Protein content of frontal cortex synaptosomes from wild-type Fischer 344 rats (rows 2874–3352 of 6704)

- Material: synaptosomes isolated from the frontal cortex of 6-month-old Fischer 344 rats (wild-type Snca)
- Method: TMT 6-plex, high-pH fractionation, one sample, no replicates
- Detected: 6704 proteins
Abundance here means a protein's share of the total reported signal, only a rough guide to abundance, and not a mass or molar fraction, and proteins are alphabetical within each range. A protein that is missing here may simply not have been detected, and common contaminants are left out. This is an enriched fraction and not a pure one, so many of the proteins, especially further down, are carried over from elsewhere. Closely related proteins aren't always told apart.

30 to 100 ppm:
gene,protein_name,usual_location
Aacs,Acetoacetyl-CoA synthetase,cytoplasm and cytosol
Aars2,"Alanine--tRNA ligase, mitochondrial",mitochondrion
Aarsd1,Alanyl-tRNA editing protein Aarsd1,cytoplasm
Abcc1,Multidrug resistance-associated protein 1,cell membrane and basolateral cell membrane
Abhd10,"Palmitoyl-protein thioesterase ABHD10, mitochondrial",mitochondrion
Abhd11,sn-1-specific diacylglycerol lipase ABHD11,
Acot13,Acyl-CoA thioesterase 13,
Acot2/Acot1,"Acyl-coenzyme A thioesterase 2, mitochondrial",mitochondrion
Actr1a,Alpha-centractin,cytoplasm and cytoskeleton
Acy3,N-acyl-aromatic-L-amino acid amidohydrolase (carboxylate-forming),apical cell membrane and cytoplasm
Adgrb3,Adhesion G protein-coupled receptor B3,
Adgrl2,Adhesion G protein-coupled receptor L2,postsynaptic cell membrane
Adprh,ADP-ribosylhydrolase ARH1,
Agpat5,,
Aida,"Axin interactor, dorsalization-associated protein",
Ak2,"Adenylate kinase 2, mitochondrial",mitochondrion
Akap10,A-kinase anchoring protein 10,
Akap12,A-kinase anchor protein 12,cytoplasm and cytoskeleton
Akt1,RAC-alpha serine/threonine-protein kinase,cytoplasm and nucleus
Alad,Delta-aminolevulinic acid dehydratase,cytoplasm and cytosol
Aldh1a2,Retinal dehydrogenase 2,cytoplasm
Als2,Alsin,
Amer2,APC membrane recruitment protein 2,
Amz2,Archaemetzincin-2,
Ankrd17,Ankyrin repeat domain-containing protein 17,
Ankrd28,Ankyrin repeat domain 28,
Ankrd34a,Ankyrin repeat domain-containing protein 34A,
Anxa1,Annexin A1,nucleus and cytoplasm
Anxa7,Annexin,
Ap3s1,AP complex subunit sigma,
Apbb1ip,Amyloid beta A4 precursor protein-binding family B member 1-interacting protein,
Apod,Apolipoprotein D,secreted
Arfip2,Arfaptin-2,Golgi
Arhgef1,Rho guanine nucleotide exchange factor 1,cytoplasm and membrane
Arl6ip1,ADP-ribosylation factor like GTPase 6 interacting protein 1,
Arrb2,Beta-arrestin-2,cytoplasm and nucleus
Arsb,Arylsulfatase B,lysosome and cell surface
Arvcf,Splicing regulator ARVCF,cell junction and adherens junction
Ascc1,Activating signal cointegrator 1 complex subunit 1,
Ascl3,"TMEM9 domain family, member B",
Asl,Argininosuccinate lyase,
Aspa,Aspartoacylase,cytoplasm and nucleus
Asphd2,Aspartate beta-hydroxylase domain-containing protein 2,membrane
Astn2,Astrotactin-2,
Atcay,Caytaxin,cell projection and axon
Atg2a,Autophagy related 2A,
Atl3,Atlastin-3,endoplasmic reticulum
Atxn2,Ataxin 2,
B3glct,"Beta-1,3-glucosyltransferase",
Bag2,BAG family molecular chaperone regulator 2,
Bbs1,,
Bcat2,"Branched-chain-amino-acid aminotransferase, mitochondrial",mitochondrion
Becn1,Beclin-1,cytoplasm and Golgi
Bnip1,Vesicle transport protein SEC20,endoplasmic reticulum and mitochondrion
Bola2,BolA-like protein 2,
Brsk2,Serine/threonine-protein kinase BRSK2,cytoplasm and cytoskeleton
Bsdc1,BSD domain containing 1,
Btbd17,BTB domain containing 17,
C2cd4c,,
Cab39l,Calcium binding protein 39-like,
Cacnb1,Voltage-dependent L-type calcium channel subunit beta-1,cell membrane and sarcolemma
Cbl,E3 ubiquitin-protein ligase CBL,
Cc2d1b,Coiled-coil and C2 domain-containing protein 1B,nucleus
Ccdc136,Coiled-coil domain containing 136,
Ccdc93,Coiled-coil domain-containing protein 93,early endosome
Ccsap,,
Cd2ap,CD2-associated protein,cytoplasm and cytoskeleton
Cd44,CD44 antigen,cell membrane and cell projection
Cdh6,Cadherin-6,cell membrane
Chd5,Chromodomain-helicase-DNA-binding protein 5,nucleus and chromosome
Chkb,Choline/ethanolamine kinase,
Chmp1a,Charged multivesicular body protein 1A,
Chmp2a,,
Chmp5,Charged multivesicular body protein 5,cytoplasm and cytosol
Chrm3,Muscarinic acetylcholine receptor M3,cell membrane and postsynaptic cell membrane
Cldn12,Claudin,
Clic1,Chloride intracellular channel protein 1,nucleus and cytoplasm
Clstn3,Calsyntenin-3,postsynaptic cell membrane and endoplasmic reticulum
Clvs1,Clavesin-1,Golgi and early endosome membrane
Cnnm2,Metal transporter CNNM2,cell membrane
Cops6,COP9 signalosome complex subunit 6,
Cops7a,COP9 signalosome subunit 7A,
Cryz,Quinone oxidoreductase,cytoplasm
Csad,Cysteine sulfinic acid decarboxylase,
Cth,Cystathionine gamma-lyase,cytoplasm
Ctsa,,
Ctsf,Cathepsin F,
Cul7,Cullin-7,cytoplasm and cytoskeleton
Cul9,Cullin-9,
Cxadr,Coxsackievirus and adenovirus receptor homolog,cell membrane and basolateral cell membrane
Cyb5b,Cytochrome b5 type B,mitochondrion
Cygb,Cytoglobin,cytoplasm and nucleus
Cyp7b1,25-hydroxycholesterol 7-alpha-hydroxylase,endoplasmic reticulum and microsome membrane
Dad1,Dolichyl-diphosphooligosaccharide--protein glycosyltransferase subunit DAD1,endoplasmic reticulum
Dcaf7,,
Dcps,m7GpppX diphosphatase,cytoplasm and nucleus
Dctn5,Dynactin subunit 5,
Ddc,Aromatic-L-amino-acid decarboxylase,
Ddhd1,DDHD domain containing 1,
Ddhd2,DDHD domain containing 2,
Ddi2,DNA-damage inducible protein 2,
Dennd10,DENN domain containing 10,
Dennd4c,DENN domain containing 4C,
Denr,Density-regulated protein,
Depdc5,"DEP domain containing 5, GATOR1 subcomplex subunit",
Deptor,DEP domain containing MTOR-interacting protein,
Dgka,Diacylglycerol kinase alpha,cytoplasm and cytosol
Dgkz,Diacylglycerol kinase zeta,nucleus and cytoplasm
Dhrs7b,Dehydrogenase/reductase SDR family member 7B,endoplasmic reticulum
Dhtkd1,2-oxoadipate dehydrogenase complex component E1,mitochondrion
Dhx15,RNA helicase,
Dhx57,RNA helicase,
Dnajb14,DnaJ homolog subfamily B member 14,
Dnajb5,Heat shock cognate 40,
Dnajc18,"DnaJ (Hsp40) homolog, subfamily C, member 18",
Dnajc8,DnaJ homolog subfamily C member 8,nucleus
Dop1a,DOP1 leucine zipper like protein A,
Dvl3,Dishevelled segment polarity protein 3,
Efnb1,Ephrin-B1,cell membrane and membrane raft
Egfr,Receptor protein-tyrosine kinase,
Eif1a,Eukaryotic translation initiation factor 1A,cytoplasm
Eif2s2,,
Eif3e,Eukaryotic translation initiation factor 3 subunit E,cytoplasm and nucleus
Eif3i,Eukaryotic translation initiation factor 3 subunit I,cytoplasm
Eif4a3,Eukaryotic initiation factor 4A-III,nucleus and cytoplasm
Eif5b,Eukaryotic translation initiation factor 5B,cytoplasm
Elapor1,Endosome-lysosome associated apoptosis and autophagy regulator 1,
Elp6,Elongator complex protein 6,cytoplasm and nucleus
Emc7,Endoplasmic reticulum membrane protein complex subunit 7,
Endod1,Endonuclease domain containing 1,
Ephx1,Epoxide hydrolase 1,microsome membrane and endoplasmic reticulum
Ephx2,Bifunctional epoxide hydrolase 2,cytoplasm and peroxisome
Eps8,Epidermal growth factor receptor kinase substrate 8,synapse and synaptosome
Ermp1,Endoplasmic reticulum metallopeptidase 1,endoplasmic reticulum
Esyt2,Extended synaptotagmin-2,
Ethe1,,
F3,Tissue factor,membrane
Fam107a,Actin-associated protein FAM107A,nucleus and cytoplasm
Fam136a,Protein FAM136A,
Fam171a1,"Family with sequence similarity 171, member A1",
Fam49a,,
Farsa,Phenylalanine--tRNA ligase alpha subunit,cytoplasm
Fbxo3,F-box only protein 3,nucleus
Fdps,Farnesyl pyrophosphate synthase,cytoplasm
Fgfr1,Fibroblast growth factor receptor 1,cell membrane and nucleus
Fgfr2,Fibroblast growth factor receptor,
Fhip2a,FHF complex subunit HOOK interacting protein 2A,
Fhl2,Four and a half LIM domains protein 2,cytoplasm and nucleus
Fndc3a,Fibronectin type III domain containing 3a,
Foxred1,FAD-dependent oxidoreductase domain-containing protein 1,
Fryl,FRY like transcription coactivator,
Fsd1,Fibronectin type III and SPRY domain-containing protein 1,
Fubp1,Far upstream element-binding protein 1,nucleus
Fuca1,Tissue alpha-L-fucosidase,lysosome
Fus,Fus RNA binding protein,
Fxr1,RNA-binding protein FXR1,cytoplasm and cytoplasmic ribonucleoprotein granule
G3bp2,Ras GTPase-activating protein-binding protein 2,
Gabra2,Gamma-aminobutyric acid receptor subunit alpha-2,postsynaptic cell membrane and cell membrane
Galk1,Galactokinase,
Gamt,Guanidinoacetate N-methyltransferase,
Garnl3,GTPase activating Rap/RanGAP domain-like 3,
Gas7,Growth arrest-specific protein 7,cytoplasm
Gba2,Non-lysosomal glucosylceramidase,endoplasmic reticulum and Golgi
Gclm,Glutamate--cysteine ligase regulatory subunit,
Gcsh,"Glycine cleavage system H protein, mitochondrial",mitochondrion
Gfer,FAD-linked sulfhydryl oxidase ALR,mitochondrion
Gfm2,"Ribosome-releasing factor 2, mitochondrial",mitochondrion
Gfra1,GDNF family receptor alpha-1,cell membrane and Golgi
Ggh,Gamma-glutamyl hydrolase,secreted and extracellular space
Glmn,"Glomulin, FKBP associated protein",
Gls2,"Glutaminase liver isoform, mitochondrial",mitochondrion
Gnptg,N-acetylglucosamine-1-phosphotransferase subunit gamma,
Golim4,Golgi integral membrane protein 4,Golgi and endosome membrane
Gpc6,Glypican 6,
Gpsm1,G-protein-signaling modulator 1,endoplasmic reticulum and Golgi
Gsg1l,Germ cell-specific gene 1-like protein,cell membrane and synapse
Gspt2,G1 to S phase transition 2,
Gstt2,Glutathione S-transferase theta-2,cytoplasm and cytosol
H1-5,Histone H1.5,nucleus and chromosome
Habp4,Intracellular hyaluronan-binding protein 4,nucleus and cytoplasm
Hacl1,2-hydroxyacyl-CoA lyase 1,peroxisome
Hccs,Holocytochrome c-type synthase,
Hdhd3,,
Heatr5b,HEAT repeat-containing protein 5B,
Higd2al1,"HIG1 hypoxia inducible domain family, member 2A-like 1",
Hnrnph1,Heterogeneous nuclear ribonucleoprotein H,nucleus and nucleoplasm
Hs2st1,Heparan sulfate 2-O-sulfotransferase 1,
Hspa12b,Heat shock protein family A (Hsp70) member 12B,
Htra1,Serine protease HTRA1,cell membrane and secreted
Hycc2,"Family with sequence similarity 126, member B",
Ica1,Islet cell autoantigen 1,cytoplasm and cytosol
Ift140,Intraflagellar transport protein 140 homolog,
Igf1r,Insulin-like growth factor 1 receptor,cell membrane
Igsf1,Immunoglobulin superfamily member 1,membrane and secreted
Il6st,Interleukin-6 receptor subunit beta,cell membrane
Inpp5k,Inositol polyphosphate-5-phosphatase K,
Iqcb1,IQ motif containing B1,
Isca1,"Iron-sulfur cluster assembly 1 homolog, mitochondrial",mitochondrion
Isoc2b,Isochorismatase domain containing 2b,
Itch,E3 ubiquitin-protein ligase,
Itih3,Inter-alpha-trypsin inhibitor heavy chain H3,secreted
Itih4,Inter-alpha-inhibitor H4 heavy chain,
Itpa,Inosine triphosphate pyrophosphatase,cytoplasm
Jam2,Junctional adhesion molecule B,
Jph3,Junctophilin,
Katnal1,Katanin p60 ATPase-containing subunit A-like 1,cytoplasm and cytoskeleton
Kcna1,Potassium voltage-gated channel subfamily A member 1,cell membrane and membrane
Kcnc1,Voltage-gated potassium channel KCNC1,cell membrane and cell projection
Kctd21,Potassium channel tetramerization domain containing 21,
Kctd4,Potassium channel tetramerization domain containing 4,
Kctd8,Potassium channel tetramerization domain containing 8,
Kpna3,Importin subunit alpha,
Kpna6,Importin subunit alpha,
Lactb2,Endoribonuclease LACTB2,mitochondrion
Lamp5,Lysosome-associated membrane glycoprotein 5,cytoplasmic vesicle membrane and cell membrane
Lamtor2,"Late endosomal/lysosomal adaptor, MAPK and MTOR activator 2",
Ldah,Lipid droplet-associated hydrolase,lipid droplet and endoplasmic reticulum
Lgi3,"Leucine-rich repeat LGI family, member 3",
Limk2,LIM domain kinase 2,cytoplasm and nucleus
Llgl1,Lethal(2) giant larvae protein homolog 1,early endosome membrane and Golgi
Lmbrd2,LMBR1 domain containing 2,
LOC683884,Acyl carrier protein,
Lpin2,phosphatidate phosphatase,
Lrig1,Leucine-rich repeats and immunoglobulin-like domains 1,
Lrrc8b,Leucine rich repeat containing 8 VRAC subunit B,
Lrrtm3,Leucine-rich repeat transmembrane neuronal protein 3,cell membrane and postsynaptic cell membrane
Lsm14b,LSM family member 14B,
Luzp1,Leucine zipper protein 1,cytoplasm and cytoskeleton
Lysmd2,"LysM, putative peptidoglycan-binding, domain containing 2",
Lyz1/Lyz2,Lysozyme C-1,secreted
M6pr,Cation-dependent mannose-6-phosphate receptor,lysosome
Macroh2a1,Core histone macro-H2A.1,nucleus and chromosome
Man1a2,"alpha-1,2-Mannosidase",
Man1b1,"Endoplasmic reticulum mannosyl-oligosaccharide 1,2-alpha-mannosidase",endoplasmic reticulum
Map1lc3a,Microtubule-associated protein 1 light chain 3 alpha,endomembrane system and cytoplasmic vesicle
Mark3,MAP/microtubule affinity-regulating kinase 3,cell membrane and cell projection
Mboat7,Leukocyte receptor cluster member 4,
Mctp1,Multiple C2 and transmembrane domain-containing protein 1,cytoplasmic vesicle and secretory vesicle
Mettl27,Methyltransferase like 27,
Mia2,MIA SH3 domain ER export factor 2,
Micu1,"Calcium uptake protein 1, mitochondrial",mitochondrion
Miga2,Mitoguardin 2,
Mmab,Metabolism of cobalamin associated B,
Mob4,MOB-like protein phocein,cytoplasm and membrane
Moxd1,"Monooxygenase, DBH-like 1",
Mpi,Mannose-6-phosphate isomerase,cytoplasm
Mrpl13,Mitochondrial ribosomal protein L13,
Mrpl21,Large ribosomal subunit protein bL21m,
Mrpl38,Large ribosomal subunit protein mL38,mitochondrion
Mrpl41,Large ribosomal subunit protein mL41,mitochondrion
Mrpl44,,
Mrpl46,Large ribosomal subunit protein mL46,mitochondrion
Mrpl58,Mitochondrial ribosomal protein L58,
Mrps17,,
Mrps22,Mitochondrial ribosomal protein S22,
Mrps33,Small ribosomal subunit protein mS33,
Mrps35,Mitochondrial ribosomal protein S35,
Mrps9,Small ribosomal subunit protein uS9m,
Msra,Mitochondrial peptide methionine sulfoxide reductase,mitochondrion and cytoplasm
Mt-co1,Cytochrome c oxidase subunit 1,mitochondrion
Mt3,Metallothionein-3,
Mtpn,Myotrophin,cytoplasm and nucleus
Mug1,Murinoglobulin-1,secreted
Mvp,Major vault protein,cytoplasm and nucleus
Myl6b,,
Myo9a,Unconventional myosin-IXa,membrane and cytoplasm
Myorg,Myogenesis-regulating glycosidase,
Nck1,Cytoplasmic protein,
Nckipsd,NCK interacting protein with SH3 domain,
Ncoa7,Nuclear receptor coactivator 7,
Ncstn,Nicastrin,membrane and cytoplasmic vesicle membrane
Ndel1,Nuclear distribution protein nudE-like 1,cytoplasm and cytoskeleton
Ndufaf7,"Protein arginine methyltransferase NDUFAF7, mitochondrial",mitochondrion
Ngly1,Peptide-N(4)-(N-acetyl-beta-glucosaminyl)asparagine amidase,cytoplasm
Niban1,Protein Niban 1,cytoplasm and membrane
Nmt1,Glycylpeptide N-tetradecanoyltransferase 1,cytoplasm and cytosol
Npc1,NPC intracellular cholesterol transporter 1,
Npl,N-acetylneuraminate lyase,cytoplasm
Ntng2,Netrin-G2,
Ntpcr,"Nucleoside-triphosphatase, cancer-related",
Nudcd1,NudC domain-containing protein 1,
Nudcd3,NudC domain-containing protein 3,
Nudt11,Diphosphoinositol polyphosphate phosphohydrolase 3-alpha,
Nudt16l1,Tudor-interacting repair regulator protein,
Nudt4,Diphosphoinositol polyphosphate phosphohydrolase 2,cytoplasm
Nup155,Nuclear pore complex protein Nup155,nucleus and nuclear pore complex
Nutf2,Nuclear transport factor 2,cytoplasm and cytosol
Osbpl9,Oxysterol-binding protein,
Ostf1,Osteoclast-stimulating factor 1,cytoplasm
Oxsr1,Serine/threonine-protein kinase OSR1,
P01836,"Ig kappa chain C region, A allele",
P2rx7,P2X purinoceptor 7,cell membrane
P33monox,Putative monooxygenase p33MONOX,cytoplasm
Pafah1b2,Platelet-activating factor acetylhydrolase IB subunit alpha2,cytoplasm
Paip1,Poly(A) binding protein interacting protein 1,
Pals1,Protein PALS1,Golgi and cell membrane
Paox,,
Parl,"Presenilin-associated rhomboid-like protein, mitochondrial",mitochondrion and nucleus
Parp1,Poly [ADP-ribose] polymerase 1,chromosome and nucleus
Pbxip1,Pre-B-cell leukemia transcription factor-interacting protein 1,cytoplasm and cytoskeleton
Pcbp4,,
Pcdhac2,Cadherin-related neuronal receptor c2,
Pcyt2,Ethanolamine-phosphate cytidylyltransferase,
Pde8b,Phosphodiesterase,
Pdlim1,PDZ and LIM domain protein 1,cytoplasm and cytoskeleton
Pdlim4,PDZ and LIM domain protein 4,cytoplasm and cytoskeleton
Pex14,Peroxisomal membrane protein PEX14,peroxisome
Pfdn5,Prefoldin subunit 5,
Pgghg,Protein-glucosylgalactosylhydroxylysine glucosidase,
Phka1,"Phosphorylase b kinase regulatory subunit alpha, skeletal muscle isoform",cell membrane
Pik3cb,"Phosphatidylinositol 4,5-bisphosphate 3-kinase catalytic subunit beta isoform",cytoplasm and nucleus
Pip4p1,"Type 1 phosphatidylinositol 4,5-bisphosphate 4-phosphatase",late endosome membrane and lysosome
Pip5k1a,Phosphatidylinositol 4-phosphate 5-kinase type-1 alpha,cell membrane and cytoplasm
Pithd1,,
Pkn1,Serine/threonine-protein kinase N1,cytoplasm and nucleus
Pla2g7,,
Plbd2,Putative phospholipase B-like 2,lysosome
Pld3,5'-3' exonuclease PLD3,endoplasmic reticulum and lysosome
Plekha5,Pleckstrin homology domain containing A5,
Plekhm2,Pleckstrin homology domain-containing family M member 2,
Pmm1,Phosphomannomutase,
Pnma8b,PNMA family member 8B,
Ppcs,Phosphopantothenate--cysteine ligase,
Ppfia1,PTPRF interacting protein alpha 1,
Ppp1cc,Serine/threonine-protein phosphatase PP1-gamma catalytic subunit,cytoplasm and nucleus
Ppp2r5a,Serine/threonine-protein phosphatase 2A 56 kDa regulatory subunit,
Ppp2r5b,Serine/threonine-protein phosphatase 2A 56 kDa regulatory subunit beta isoform,cytoplasm
Ppp6r1,,
Preb,Guanine nucleotide-exchange factor SEC12,endoplasmic reticulum and nucleus
Prkaa2,5'-AMP-activated protein kinase catalytic subunit alpha-2,cytoplasm and nucleus
Prkab2,5'-AMP-activated protein kinase subunit beta-2,
Prkag2,Protein kinase AMP-activated non-catalytic subunit gamma 2,
Prpf8,Pre-mRNA-processing-splicing factor 8,
Psip1,PC4 and SFRS1-interacting protein,nucleus
Psmd14,,
Pten,"Phosphatidylinositol 3,4,5-trisphosphate 3-phosphatase and dual-specificity protein phosphatase PTEN",cytoplasm and nucleus
Ptgds,Prostaglandin-H2 D-isomerase,rough endoplasmic reticulum and nucleus
Ptgs2,Prostaglandin G/H synthase 2,microsome membrane and endoplasmic reticulum
Ptprn2,Receptor-type tyrosine-protein phosphatase N2,cytoplasmic vesicle and secretory vesicle membrane
Q5U2Q3,Ester hydrolase C11orf54 homolog,nucleus and cytoplasm
Rab11fip2,Rab11 family-interacting protein 2,
Rab15,Ras-related protein Rab-15,cell membrane
Rab27a,Ras-related protein Rab-27A,membrane and melanosome
Rab29,Ras-related protein Rab-7L1,cell membrane and cytoplasm
Rab31,Ras-related protein Rab-31,early endosome and Golgi
Rab3b,Ras-related protein Rab-3B,cell membrane and Golgi
Rab3gap1,Rab3 GTPase-activating protein catalytic subunit,cytoplasm and endoplasmic reticulum
Rab3ip,Rab-3A-interacting protein,cytoplasm and nucleus
Rab4a,Ras-related protein Rab-4A,membrane and cytoplasm
Rab6a,Ras-related protein Rab-6A,Golgi and cytoplasmic vesicle
Rab9b,small monomeric GTPase,
Rbbp7,Histone-binding protein RBBP7,nucleus
Rcn1,Reticulocalbin-1,
Rcn2,Reticulocalbin-2,endoplasmic reticulum
Reln,Reelin,secreted and extracellular space
Reps2,RALBP1 associated Eps domain containing 2,
RGD1302996,Uncharacterized protein C6orf136 homolog,
Rgl2,,
Rgs3,Regulator of G-protein signaling 3,cytoplasm and membrane
Rgs7bp,Regulator of G-protein signaling 7-binding protein,nucleus and cytoplasm
Rhof,"Ras homolog family member F, filopodia associated",
Rims3,Regulating synaptic membrane exocytosis protein 3,synapse
Rin1,Ras and Rab interactor 1,cytoplasm and membrane
Rint1,RAD50-interacting protein 1,
Ripor1,Rho family-interacting cell polarization regulator 1,cytoplasm and Golgi
Rmc1,Regulator of MON1-CCZ1 complex,
Rmnd5a,,
Rnf214,Ring finger protein 214,
Rpl18,Large ribosomal subunit protein eL18,cytoplasm and cytosol
Rpl29,Large ribosomal subunit protein eL29,cytoplasm
Rpl31,Large ribosomal subunit protein eL31,cytoplasm
Rpl38,Large ribosomal subunit protein eL38,cytoplasm
Rps17,Small ribosomal subunit protein eS17,cytoplasm and nucleus
Rps25,Small ribosomal subunit protein eS25,cytoplasm
Rras2,RAS related 2,
S1pr1,Sphingosine 1-phosphate receptor 1,cell membrane and endosome
Safb,Scaffold attachment factor B1,nucleus
Samd8,Sphingomyelin synthase-related protein 1,
Sart3,"Spliceosome associated factor 3, U4/U6 recycling protein",
Scn8a,Sodium channel protein type 8 subunit alpha,cell membrane and cell projection
Sdc3,Syndecan-3,cell membrane
Sec16a,Protein transport protein sec16,
Sec23ip,SEC23-interacting protein,
Sec24b,"SEC24 homolog B, COPII coat complex component",
Sec24d,Sec24d protein,
Selenom,Selenoprotein M,
Serac1,Protein SERAC1,
Serpina3n,Serine protease inhibitor A3N,secreted
Setd7,Histone-lysine N-methyltransferase SETD7,
Sez6l,Seizure 6-like protein,
Sez6l2,Seizure 6-like protein 2,
Sgtb,Small glutamine-rich tetratricopeptide repeat-containing protein beta,
Sh2b1,SH2B adapter protein 1,cytoplasm and membrane
Sh3bgrl3,SH3 domain-binding glutamic acid-rich-like protein 3,cytoplasm and cytosol
Sh3pxd2a,,
Sh3rf1,E3 ubiquitin-protein ligase SH3RF1,cytoplasm and perinuclear region
Shc3,SHC-transforming protein 3,
Slc14a1,Urea transporter 1,cell membrane and basolateral cell membrane
Slc22a23,Solute carrier family 22 member 23,membrane
Slc25a44,"Solute carrier family 25, member 44",
Slc39a6,Zinc transporter ZIP6,cell membrane and cell projection
Slc4a8,Electroneutral sodium bicarbonate exchanger 1,cell membrane and apical cell membrane
Slc6a7,Sodium-dependent proline transporter,synaptic cell membrane
Slc9a1,Sodium/hydrogen exchanger 1,cell membrane and basolateral cell membrane
Slitrk5,"SLIT and NTRK-like family, member 5",
Smad4,Mothers against decapentaplegic homolog 4,cytoplasm and nucleus
Smpd1,Sphingomyelin phosphodiesterase,
Snx14,Sorting nexin-14,
Sorcs1,Sortilin-related VPS10 domain containing receptor 1,
Speg,Striated muscle-specific serine/threonine-protein kinase,nucleus
Spock2,"SPARC/osteonectin, cwcv and kazal like domains proteoglycan 2",
Spon1,Spondin-1,secreted and extracellular space
Spred3,"Sprouty-related, EVH1 domain containing 3",
Ssbp1,"Single-stranded DNA-binding protein, mitochondrial",mitochondrion
Ssrp1,FACT complex subunit SSRP1,nucleus and chromosome
Steap3,Metalloreductase STEAP3,endosome membrane
Stk39,STE20/SPS1-related proline-alanine-rich protein kinase,cytoplasm and nucleus
Stmn3,Stathmin-3,Golgi and cell projection
Stmn4,Stathmin-4,Golgi and cell projection
Stx8,Syntaxin-8,membrane
Sugp2,SURP and G patch domain containing 2,
Syap1,Synapse-associated protein 1,
Sybu,Syntabulin,
Syt11,Synaptotagmin-11,cytoplasmic vesicle membrane and perikaryon
Tbc1d23,TBC1 domain family member 23,
Tbce,Tubulin-specific chaperone E,cytoplasm and cytoskeleton
Tbl1x,Tbl1x protein,
Tbrg4,FAST kinase domain-containing protein 4,mitochondrion
Tfb1m,"Dimethyladenosine transferase 1, mitochondrial",mitochondrion
Tgm2,Protein-glutamine gamma-glutamyltransferase 2,cytoplasm and cytosol
Thtpa,Thiamine-triphosphatase,cytoplasm
Tmcc2,Transmembrane and coiled-coil domain family 2,
Tmed8,,
Tmem186,Transmembrane protein 186,mitochondrion
Tmem214,Transmembrane protein 214,endoplasmic reticulum
Tmem240,Transmembrane protein 240,
Tmem35a,Novel acetylcholine receptor chaperone,peroxisome and cytoplasmic vesicle
Tmem68,Transmembrane protein 68,
Tmlhe,"Trimethyllysine dioxygenase, mitochondrial",mitochondrion
Tpd52l2,Tumor protein D54,
Tpr,Nucleoprotein TPR,nucleus and nuclear pore complex
Tra2b,Transformer-2 protein homolog beta,nucleus
Trappc1,Trafficking protein particle complex subunit 1,Golgi and endoplasmic reticulum
Trappc13,Trafficking protein particle complex subunit 13,
Trappc2l,Trafficking protein particle complex subunit 2-like protein,cytoplasm and perinuclear region
Trmt10c,tRNA methyltransferase 10 homolog C,mitochondrion
Trpm3,"Transient receptor potential cation channel, subfamily M, member 3",
Tsnax,Translin-associated protein X,cytoplasm and perinuclear region
Ttgn1,Trans-Golgi network integral membrane protein TGN38,Golgi
Tub,Tubby protein homolog,cytoplasm and nucleus
Tusc2,"Tumor suppressor 2, mitochondrial calcium regulator",
Txndc9,Thioredoxin domain-containing protein 9,cytoplasm and nucleus
Ube2d3,Ubiquitin-conjugating enzyme E2 D3,cell membrane and endosome membrane
Ube3b,Ubiquitin-protein ligase E3B,
Ubqln2,Ubiquilin 2,
Ubr1,E3 ubiquitin-protein ligase,
Ubxn4,UBX domain-containing protein 4,endoplasmic reticulum and nucleus
Uchl5,Ubiquitin carboxyl-terminal hydrolase,
Ufc1,Ubiquitin-fold modifier-conjugating enzyme 1,
Ulk2,non-specific serine/threonine protein kinase,
Ulk3,Serine/threonine-protein kinase ULK3,cytoplasm
Uqcc1,Ubiquinol-cytochrome c reductase complex assembly factor 1,
Urgcp,Upregulator of cell proliferation,
Use1,Vesicle transport protein USE1,
Vamp1,Vesicle-associated membrane protein 1,cytoplasmic vesicle and secretory vesicle
Vbp1,,
Vkorc1l1,Vitamin K epoxide reductase complex subunit 1-like protein 1,endoplasmic reticulum
Wasf2,Wiskott-Aldrich syndrome protein family member,
Wdr45,WD repeat domain phosphoinositide-interacting protein 4,preautophagosomal structure and cytoplasm
Wdr45b,WD repeat domain phosphoinositide-interacting protein 3,
Wdr5,WD repeat-containing protein 5,nucleus
Wdr54,WD repeat domain 54,vesicle and cytoplasm
Xpo5,Exportin-5,
Ythdf3,YTH domain-containing family protein,
Zc3h7b,Zinc finger CCCH-type containing 7B,
Zdhhc17,Palmitoyltransferase ZDHHC17,Golgi and cytoplasmic vesicle membrane
Zfyve9,Zinc finger FYVE domain-containing protein,
Znf365,Protein ZNF365,cytoplasm and cytoskeleton
Zyx,Zyxin,